**NP_001090924.1 – F-actin-capping protein subunit alpha-2 in Sus scrofa**

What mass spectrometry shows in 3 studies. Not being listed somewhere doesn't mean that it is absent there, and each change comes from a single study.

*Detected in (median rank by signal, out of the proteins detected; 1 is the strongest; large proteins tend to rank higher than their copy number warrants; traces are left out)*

* triceps brachii muscle — no. 130 of 950 (1 study)
* biceps femoris muscle — no. 140 of 910 (1 study)
* skeletal muscle — no. 260 of 1800 (2 studies, 210 to 310)
* skeletal muscle (upper arm) — no. 300 of 1600 (1 study)
* skeletal muscle (thigh) — no. 320 of 1700 (1 study)
* muscle satellite cells — no. 400 of 2700 (1 study)
* heart — no. 430 of 1300 (2 studies, 350 to 500)